**EPB41L5 – FERM domain-containing protein, Gallus gallus**

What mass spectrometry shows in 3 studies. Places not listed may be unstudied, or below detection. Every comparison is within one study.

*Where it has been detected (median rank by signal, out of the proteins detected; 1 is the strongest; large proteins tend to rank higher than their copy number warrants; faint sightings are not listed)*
• midbrain [#2200 of 5800 (1 study)]

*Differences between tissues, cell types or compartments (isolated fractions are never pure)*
• Gallus gallus embryo cells; migrasomes (collagen) vs cell body: 1.7-fold higher (n=3)
• Gallus gallus embryo cells; migrasomes (trypsin) vs cell body: 1.7-fold higher (n=2)

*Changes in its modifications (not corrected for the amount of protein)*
• S437 phosphorylation (E1BWD5): chicken embryos (blastoderm); 4 h incubation at 37.8 °C vs diapause: 1.5-fold higher (n=3)